GRINA Protein lifeguard 1, Homo sapiens

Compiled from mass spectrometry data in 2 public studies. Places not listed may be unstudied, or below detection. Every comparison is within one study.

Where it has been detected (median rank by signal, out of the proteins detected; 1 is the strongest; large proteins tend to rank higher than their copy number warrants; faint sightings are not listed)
hepatic stellate cells	#1800 of 6400 (1 study)
granulosa cells	#2300 of 4600 (1 study)
liver sinusoidal endothelial cells	#3400 of 6800 (1 study)
hepatocytes	#3200 of 5100 (1 study)